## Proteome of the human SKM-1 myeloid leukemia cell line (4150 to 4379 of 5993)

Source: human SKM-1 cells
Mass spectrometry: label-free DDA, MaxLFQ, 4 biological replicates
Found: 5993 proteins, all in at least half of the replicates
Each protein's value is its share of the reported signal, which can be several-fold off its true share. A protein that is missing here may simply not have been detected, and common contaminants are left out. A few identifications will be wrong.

| rank | gene name | protein name | abundance (ppm) | detected in |
| --- | --- | --- | --- | --- |
| 4150 | AFTPH | Aftiphilin | 15 | 4/4 |
| 4151 | CDYL | Chromodomain Y-like protein | 15 | 4/4 |
| 4152 | MPHOSPH8 | M-phase phosphoprotein 8 | 15 | 4/4 |
| 4153 | NFYC | Nuclear transcription factor Y subunit gamma | 15 | 4/4 |
| 4154 | ARID4B | AT-rich interactive domain-containing protein 4B | 15 | 4/4 |
| 4155 | CSF1R | Macrophage colony-stimulating factor 1 receptor | 15 | 4/4 |
| 4156 | IRAK4 | Interleukin-1 receptor-associated kinase 4 | 15 | 4/4 |
| 4157 | GPALPP1 | GPALPP motifs-containing protein 1 | 15 | 4/4 |
| 4158 | TFDP1 | Transcription factor Dp-1 | 15 | 3/4 |
| 4159 | CD300LF | CMRF35-like molecule 1 | 15 | 4/4 |
| 4160 | QPRT | Nicotinate-nucleotide pyrophosphorylase [carboxylating] | 15 | 4/4 |
| 4161 | DSN1 | Kinetochore-associated protein DSN1 homolog | 15 | 4/4 |
| 4162 | ATG4B | Cysteine protease ATG4B | 15 | 4/4 |
| 4163 | GFI1 | Zinc finger protein Gfi-1 | 15 | 4/4 |
| 4164 | RCOR3 | REST corepressor 3 | 15 | 4/4 |
| 4165 | LPP | Lipoma-preferred partner | 15 | 4/4 |
| 4166 | PBXIP1 | Pre-B-cell leukemia transcription factor-interacting protein 1 | 15 | 4/4 |
| 4167 | MROH1 | Maestro heat-like repeat-containing protein family member 1 | 15 | 4/4 |
| 4168 | SFT2D2 | Vesicle transport protein SFT2B | 15 | 3/4 |
| 4169 | CHUK | Inhibitor of nuclear factor kappa-B kinase subunit alpha | 15 | 4/4 |
| 4170 | PFN2 | Profilin-2 | 15 | 4/4 |
| 4171 | TAF10 | Transcription initiation factor TFIID subunit 10 | 15 | 4/4 |
| 4172 | NACC1 | Nucleus accumbens-associated protein 1 | 15 | 4/4 |
| 4173 | LCP2 | Lymphocyte cytosolic protein 2 | 15 | 4/4 |
| 4174 | CALCOCO2 | Calcium-binding and coiled-coil domain-containing protein 2 | 15 | 4/4 |
| 4175 | MYO1D | Unconventional myosin-Id | 15 | 4/4 |
| 4176 | RSRC1 | Serine/Arginine-related protein 53 | 15 | 4/4 |
| 4177 | GFM2 | Ribosome-releasing factor 2, mitochondrial | 15 | 4/4 |
| 4178 | APOL2 | Apolipoprotein L2 | 15 | 4/4 |
| 4179 | ALG3 | Dol-P-Man:Man(5)GlcNAc(2)-PP-Dol alpha-1,3-mannosyltransferase | 15 | 4/4 |
| 4180 | ERLEC1 | Endoplasmic reticulum lectin 1 | 15 | 4/4 |
| 4181 | LRRC41 | Leucine-rich repeat-containing protein 41 | 15 | 4/4 |
| 4182 | BUD13 | BUD13 homolog | 15 | 4/4 |
| 4183 | WDR4 | tRNA (guanine-N(7)-)-methyltransferase non-catalytic subunit WDR4 | 15 | 4/4 |
| 4184 | SH3BP5L | SH3 domain-binding protein 5-like | 15 | 4/4 |
| 4185 | STARD7 | StAR-related lipid transfer protein 7, mitochondrial | 15 | 4/4 |
| 4186 | EP400 | E1A-binding protein p400 | 15 | 4/4 |
| 4187 | GALT | Galactose-1-phosphate uridylyltransferase | 15 | 4/4 |
| 4188 | DYM | Dymeclin | 15 | 4/4 |
| 4189 | ITPR3 | Inositol 1,4,5-trisphosphate-gated calcium channel ITPR3 | 15 | 3/4 |
| 4190 | DTNA | Dystrobrevin alpha | 15 | 4/4 |
| 4191 | ZNF330 | Zinc finger protein 330 | 15 | 4/4 |
| 4192 | STRN3 | Striatin-3 | 15 | 4/4 |
| 4193 | CRAT | Carnitine O-acetyltransferase | 14 | 4/4 |
| 4194 | LAMTOR4 | Ragulator complex protein LAMTOR4 | 14 | 3/4 |
| 4195 | TIMM29 | Mitochondrial import inner membrane translocase subunit Tim29 | 14 | 4/4 |
| 4196 | ANKS1A | Ankyrin repeat and SAM domain-containing protein 1A | 14 | 4/4 |
| 4197 | SLC20A1 | Sodium-dependent phosphate transporter 1 | 14 | 3/4 |
| 4198 | PIKFYVE | 1-phosphatidylinositol 3-phosphate 5-kinase | 14 | 4/4 |
| 4199 | MT-ND5 | NADH-ubiquinone oxidoreductase chain 5 | 14 | 4/4 |
| 4200 | TAF12 | Transcription initiation factor TFIID subunit 12 | 14 | 4/4 |
| 4201 | MT-CYB | Cytochrome b | 14 | 4/4 |
| 4202 | ALG6 | Dolichyl pyrophosphate Man9GlcNAc2 alpha-1,3-glucosyltransferase | 14 | 4/4 |
| 4203 | PTPRA | Receptor-type tyrosine-protein phosphatase alpha | 14 | 4/4 |
| 4204 | DAXX | Death domain-associated protein 6 | 14 | 4/4 |
| 4205 | ZNF106 | Zinc finger protein 106 | 14 | 4/4 |
| 4206 | OMA1 | Metalloendopeptidase OMA1, mitochondrial | 14 | 4/4 |
| 4207 | HDAC3 | Histone deacetylase 3 | 14 | 4/4 |
| 4208 | TFB1M | Dimethyladenosine transferase 1, mitochondrial | 14 | 4/4 |
| 4209 | VPS72 | Vacuolar protein sorting-associated protein 72 homolog | 14 | 4/4 |
| 4210 | MTIF3 | Translation initiation factor IF-3, mitochondrial | 14 | 4/4 |
| 4211 | SMARCAL1 | SWI/SNF-related matrix-associated actin-dependent regulator of chromatin subfamily A-like protein 1 | 14 | 4/4 |
| 4212 | CDC34 | Ubiquitin-conjugating enzyme E2 R1 | 14 | 4/4 |
| 4213 | SELENOO | Protein adenylyltransferase SelO, mitochondrial | 14 | 4/4 |
| 4214 | BCKDK | Branched-chain alpha-ketoacid dehydrogenase kinase | 14 | 4/4 |
| 4215 | LST1 | Leukocyte-specific transcript 1 protein | 14 | 4/4 |
| 4216 | ELMOD2 | ELMO domain-containing protein 2 | 14 | 4/4 |
| 4217 | UBE2B | Ubiquitin-conjugating enzyme E2 B | 14 | 4/4 |
| 4218 | DCTN4 | Dynactin subunit 4 | 14 | 4/4 |
| 4219 | TEX30 | Testis-expressed protein 30 | 14 | 4/4 |
| 4220 | POLR2M | DNA-directed RNA polymerase II subunit GRINL1A, isoforms 4/5 | 14 | 4/4 |
| 4221 | TMEM14C | Transmembrane protein 14C | 14 | 4/4 |
| 4222 | ICAM1 | Intercellular adhesion molecule 1 | 14 | 4/4 |
| 4223 | ADAM15 | Disintegrin and metalloproteinase domain-containing protein 15 | 14 | 4/4 |
| 4224 | ACYP2 | Acylphosphatase-2 | 14 | 4/4 |
| 4225 | ZMYM2 | Zinc finger MYM-type protein 2 | 14 | 4/4 |
| 4226 | CDA | Cytidine deaminase | 14 | 4/4 |
| 4227 | RPL26L1 | Ribosomal protein uL24-like | 14 | 2/4 |
| 4228 | VSIR | V-type immunoglobulin domain-containing suppressor of T-cell activation | 14 | 4/4 |
| 4229 | NSMCE3 | Non-structural maintenance of chromosomes element 3 homolog | 14 | 4/4 |
| 4230 | ERCC3 | General transcription and DNA repair factor IIH helicase/translocase subunit XPB | 14 | 4/4 |
| 4231 | EIF2AK4 | eIF-2-alpha kinase GCN2 | 14 | 4/4 |
| 4232 | RPF1 | Ribosome production factor 1 | 14 | 4/4 |
| 4233 | WDR91 | WD repeat-containing protein 91 | 14 | 4/4 |
| 4234 | MOSPD2 | Motile sperm domain-containing protein 2 | 14 | 4/4 |
| 4235 | TSC2 | Tuberin | 14 | 4/4 |
| 4236 | MTF2 | Metal-response element-binding transcription factor 2 | 14 | 4/4 |
| 4237 | CMC2 | COX assembly mitochondrial protein 2 homolog | 14 | 4/4 |
| 4238 | PRC1 | Protein regulator of cytokinesis 1 | 14 | 4/4 |
| 4239 | INSR | Insulin receptor | 14 | 4/4 |
| 4240 | FXR2 | RNA-binding protein FXR2 | 14 | 4/4 |
| 4241 | PROCR | Endothelial protein C receptor | 14 | 4/4 |
| 4242 | DNTTIP1 | Deoxynucleotidyltransferase terminal-interacting protein 1 | 14 | 4/4 |
| 4243 | NAF1 | H/ACA ribonucleoprotein complex non-core subunit NAF1 | 14 | 4/4 |
| 4244 | TUT7 | Terminal uridylyltransferase 7 | 14 | 4/4 |
| 4245 | WBP2 | WW domain-binding protein 2 | 14 | 4/4 |
| 4246 | WARS2 | Tryptophan--tRNA ligase, mitochondrial | 14 | 4/4 |
| 4247 | ALDH6A1 | Methylmalonate-semialdehyde/malonate-semialdehyde dehydrogenase [acylating], mitochondrial | 14 | 4/4 |
| 4248 | SHQ1 | Protein SHQ1 homolog | 14 | 3/4 |
| 4249 | ARL2BP | ADP-ribosylation factor-like protein 2-binding protein | 14 | 4/4 |
| 4250 | SLC4A7 | Sodium bicarbonate cotransporter 3 | 14 | 4/4 |
| 4251 | CENPB | Major centromere autoantigen B | 14 | 4/4 |
| 4252 | SAMD1 | Sterile alpha motif domain-containing protein 1 | 14 | 4/4 |
| 4253 | PLOD2 | Procollagen-lysine,2-oxoglutarate 5-dioxygenase 2 | 14 | 4/4 |
| 4254 | SCFD2 | Sec1 family domain-containing protein 2 | 14 | 4/4 |
| 4255 | SCYL2 | SCY1-like protein 2 | 14 | 4/4 |
| 4256 | OXLD1 | Oxidoreductase-like domain-containing protein 1 | 14 | 4/4 |
| 4257 | DENND4C | DENN domain-containing protein 4C | 14 | 4/4 |
| 4258 | TDP2 | Tyrosyl-DNA phosphodiesterase 2 | 14 | 3/4 |
| 4259 | DHX33 | ATP-dependent RNA helicase DHX33 | 14 | 4/4 |
| 4260 | PARP14 | Protein mono-ADP-ribosyltransferase PARP14 | 14 | 4/4 |
| 4261 | RABEPK | Rab9 effector protein with kelch motifs | 14 | 4/4 |
| 4262 | PBX2 | Pre-B-cell leukemia transcription factor 2 | 14 | 4/4 |
| 4263 | IRAK1 | Interleukin-1 receptor-associated kinase 1 | 14 | 4/4 |
| 4264 | EI24 | Etoposide-induced protein 2.4 homolog | 14 | 4/4 |
| 4265 | TOX4 | TOX high mobility group box family member 4 | 14 | 4/4 |
| 4266 | SLC44A1 | Choline transporter-like protein 1 | 14 | 4/4 |
| 4267 | FHIP2A | FHF complex subunit HOOK interacting protein 2A | 14 | 4/4 |
| 4268 | ZFAND6 | AN1-type zinc finger protein 6 | 14 | 4/4 |
| 4269 | FCGRT | IgG receptor FcRn large subunit p51 | 14 | 4/4 |
| 4270 | GOLGA7 | Golgin subfamily A member 7 | 14 | 4/4 |
| 4271 | HECTD1 | E3 ubiquitin-protein ligase HECTD1 | 14 | 4/4 |
| 4272 | COMMD1 | COMM domain-containing protein 1 | 14 | 4/4 |
| 4273 | INIP | SOSS complex subunit C | 14 | 4/4 |
| 4274 | DGLUCY | D-glutamate cyclase, mitochondrial | 14 | 4/4 |
| 4275 | SYVN1 | E3 ubiquitin-protein ligase synoviolin | 14 | 4/4 |
| 4276 | AFG2B | ATPase family gene 2 protein homolog B | 14 | 4/4 |
| 4277 | PAN3 | PAN2-PAN3 deadenylation complex subunit PAN3 | 14 | 4/4 |
| 4278 | MGME1 | Mitochondrial genome maintenance exonuclease 1 | 14 | 4/4 |
| 4279 | GBP1 | Guanylate-binding protein 1 | 14 | 4/4 |
| 4280 | RINT1 | RAD50-interacting protein 1 | 14 | 4/4 |
| 4281 | B3GAT3 | Galactosylgalactosylxylosylprotein 3-beta-glucuronosyltransferase 3 | 14 | 4/4 |
| 4282 | PIK3R2 | Phosphatidylinositol 3-kinase regulatory subunit beta | 14 | 4/4 |
| 4283 | MANBA | Beta-mannosidase | 14 | 4/4 |
| 4284 | DCTN6 | Dynactin subunit 6 | 14 | 3/4 |
| 4285 | STK38L | Serine/threonine-protein kinase 38-like | 14 | 4/4 |
| 4286 | ALOX5AP | Arachidonate 5-lipoxygenase-activating protein | 14 | 4/4 |
| 4287 | MRM3 | rRNA methyltransferase 3, mitochondrial | 14 | 4/4 |
| 4288 | CWC25 | Pre-mRNA-splicing factor CWC25 homolog | 13 | 4/4 |
| 4289 | HAUS1 | HAUS augmin-like complex subunit 1 | 13 | 4/4 |
| 4290 | ZBTB7B | Zinc finger and BTB domain-containing protein 7B | 13 | 4/4 |
| 4291 | MYADM | Myeloid-associated differentiation marker | 13 | 4/4 |
| 4292 | AGPAT3 | 1-acyl-sn-glycerol-3-phosphate acyltransferase gamma | 13 | 4/4 |
| 4293 | TTK | Dual specificity protein kinase TTK | 13 | 4/4 |
| 4294 | TGFB1 | Transforming growth factor beta-1 proprotein | 13 | 4/4 |
| 4295 | DSCC1 | Sister chromatid cohesion protein DCC1 | 13 | 4/4 |
| 4296 | AP1G2 | AP-1 complex subunit gamma-like 2 | 13 | 4/4 |
| 4297 | TRMT5 | tRNA (guanine(37)-N(1))-methyltransferase | 13 | 4/4 |
| 4298 | LPGAT1 | Acyl-CoA:lysophosphatidylglycerol acyltransferase 1 | 13 | 4/4 |
| 4299 | FMR1 | Fragile X messenger ribonucleoprotein 1 | 13 | 4/4 |
| 4300 | ARHGAP30 | Rho GTPase-activating protein 30 | 13 | 4/4 |
| 4301 | VPS13D | Intermembrane lipid transfer protein VPS13D | 13 | 4/4 |
| 4302 | ITGAX | Integrin alpha-X | 13 | 4/4 |
| 4303 | REPIN1 | DNA-binding protein REPIN1 | 13 | 4/4 |
| 4304 | MTRR | Methionine synthase reductase | 13 | 4/4 |
| 4305 | DERPC | Decreased expression in renal and prostate cancer protein | 13 | 4/4 |
| 4306 | MICU2 | Calcium uptake protein 2, mitochondrial | 13 | 4/4 |
| 4307 | MNAT1 | CDK-activating kinase assembly factor MAT1 | 13 | 4/4 |
| 4308 | TMEM70 | Transmembrane protein 70, mitochondrial | 13 | 4/4 |
| 4309 | TYK2 | Non-receptor tyrosine-protein kinase TYK2 | 13 | 4/4 |
| 4310 | GMEB1 | Glucocorticoid modulatory element-binding protein 1 | 13 | 4/4 |
| 4311 | RIDA | 2-iminobutanoate/2-iminopropanoate deaminase | 13 | 4/4 |
| 4312 | NT5DC2 | 5'-nucleotidase domain-containing protein 2 | 13 | 4/4 |
| 4313 | MAN1A1 | Mannosyl-oligosaccharide 1,2-alpha-mannosidase IA | 13 | 4/4 |
| 4314 | C2CD5 | C2 domain-containing protein 5 | 13 | 4/4 |
| 4315 | KLC4 | Kinesin light chain 4 | 13 | 4/4 |
| 4316 | COMMD3 | COMM domain-containing protein 3 | 13 | 4/4 |
| 4317 | DIPK2A | Divergent protein kinase domain 2A | 13 | 4/4 |
| 4318 | SNX18 | Sorting nexin-18 | 13 | 4/4 |
| 4319 | CDC45 | Cell division control protein 45 homolog | 13 | 4/4 |
| 4320 | TMEM209 | Transmembrane protein 209 | 13 | 4/4 |
| 4321 | RASA1 | Ras GTPase-activating protein 1 | 13 | 4/4 |
| 4322 | ZWINT | Outer kinetochore KNL1 complex subunit ZWINT | 13 | 4/4 |
| 4323 | GPN1 | GPN-loop GTPase 1 | 13 | 4/4 |
| 4324 | TAF9 | Transcription initiation factor TFIID subunit 9 | 13 | 4/4 |
| 4325 | CDK4 | Cyclin-dependent kinase 4 | 13 | 4/4 |
| 4326 | UBE2F | NEDD8-conjugating enzyme UBE2F | 13 | 4/4 |
| 4327 | PKMYT1 | Membrane-associated tyrosine- and threonine-specific cdc2-inhibitory kinase | 13 | 4/4 |
| 4328 | BPHL | Serine hydrolase BPHL | 13 | 4/4 |
| 4329 | ATP11C | Phospholipid-transporting ATPase IG | 13 | 4/4 |
| 4330 | BRAP | BRCA1-associated protein | 13 | 4/4 |
| 4331 | KNL1 | Outer kinetochore KNL1 complex subunit KNL1 | 13 | 4/4 |
| 4332 | GLE1 | mRNA export factor GLE1 | 13 | 4/4 |
| 4333 | MED28 | Mediator of RNA polymerase II transcription subunit 28 | 13 | 4/4 |
| 4334 | HSPA13 | Heat shock 70 kDa protein 13 | 13 | 4/4 |
| 4335 | PTPN9 | Tyrosine-protein phosphatase non-receptor type 9 | 13 | 4/4 |
| 4336 | PNKD | Probable thioesterase PNKD | 13 | 4/4 |
| 4337 | ACSS2 | Acetyl-coenzyme A synthetase, cytoplasmic | 13 | 4/4 |
| 4338 | MZT2A | Mitotic-spindle organizing protein 2A | 13 | 4/4 |
| 4339 | CEPT1 | Choline/ethanolaminephosphotransferase 1 | 13 | 4/4 |
| 4340 | G6PC3 | Glucose-6-phosphatase 3 | 13 | 4/4 |
| 4341 | ATP11A | Phospholipid-transporting ATPase IH | 13 | 4/4 |
| 4342 | MAPK8/MAPK10 | Mitogen-activated protein kinase 8 | 13 | 4/4 |
| 4343 | UBE2D1/UBE2D4 | Ubiquitin-conjugating enzyme E2 D1 | 13 | 3/4 |
| 4344 | ANTXR2 | Anthrax toxin receptor 2 | 13 | 4/4 |
| 4345 | UQCC1 | Ubiquinol-cytochrome c reductase complex assembly factor 1 | 13 | 4/4 |
| 4346 | CD47 | Leukocyte surface antigen CD47 | 13 | 4/4 |
| 4347 | RAB11FIP5 | Rab11 family-interacting protein 5 | 13 | 4/4 |
| 4348 | GPAT4 | Glycerol-3-phosphate acyltransferase 4 | 13 | 4/4 |
| 4349 | PAXIP1 | PAX-interacting protein 1 | 13 | 3/4 |
| 4350 | EFR3A | Protein EFR3 homolog A | 13 | 4/4 |
| 4351 | DNAAF10 | Dynein axonemal assembly factor 10 | 13 | 4/4 |
| 4352 | EML2 | Echinoderm microtubule-associated protein-like 2 | 13 | 4/4 |
| 4353 | MRTFA | Myocardin-related transcription factor A | 13 | 4/4 |
| 4354 | FBXW11 | F-box/WD repeat-containing protein 11 | 13 | 4/4 |
| 4355 | PIK3CG | Phosphatidylinositol 4,5-bisphosphate 3-kinase catalytic subunit gamma isoform | 13 | 4/4 |
| 4356 | NAA20 | N-alpha-acetyltransferase 20 | 13 | 4/4 |
| 4357 | GNA15 | Guanine nucleotide-binding protein subunit alpha-15 | 13 | 4/4 |
| 4358 | ZC3H7B | Zinc finger CCCH domain-containing protein 7B | 13 | 4/4 |
| 4359 | THG1L | Probable tRNA(His) guanylyltransferase | 13 | 4/4 |
| 4360 | PNPLA6 | Patatin-like phospholipase domain-containing protein 6 | 13 | 4/4 |
| 4361 | MT-ND4 | NADH-ubiquinone oxidoreductase chain 4 | 13 | 4/4 |
| 4362 | KDSR | 3-ketodihydrosphingosine reductase | 13 | 4/4 |
| 4363 | MED17 | Mediator of RNA polymerase II transcription subunit 17 | 13 | 4/4 |
| 4364 | RWDD1 | RWD domain-containing protein 1 | 13 | 4/4 |
| 4365 | LPCAT3 | Lysophospholipid acyltransferase 5 | 13 | 4/4 |
| 4366 | INTS10 | Integrator complex subunit 10 | 13 | 4/4 |
| 4367 | PHF10 | PHD finger protein 10 | 13 | 4/4 |
| 4368 | SPECC1L | Cytospin-A | 13 | 4/4 |
| 4369 | L3MBTL2 | Lethal(3)malignant brain tumor-like protein 2 | 13 | 4/4 |
| 4370 | FOXP1 | Forkhead box protein P1 | 13 | 4/4 |
| 4371 | NRM | Nurim | 13 | 4/4 |
| 4372 | NQO2 | Ribosyldihydronicotinamide dehydrogenase [quinone] | 13 | 4/4 |
| 4373 | ERAP2 | Endoplasmic reticulum aminopeptidase 2 | 13 | 4/4 |
| 4374 | SCAF1 | Splicing factor, arginine/serine-rich 19 | 13 | 4/4 |
| 4375 | UNC119B | Protein unc-119 homolog B | 13 | 4/4 |
| 4376 | LLPH | Protein LLP homolog | 13 | 4/4 |
| 4377 | HERC5 | E3 ISG15--protein ligase HERC5 | 13 | 4/4 |
| 4378 | CBLL1 | E3 ubiquitin-protein ligase Hakai | 13 | 4/4 |
| 4379 | ZDHHC5 | Palmitoyltransferase ZDHHC5 | 13 | 4/4 |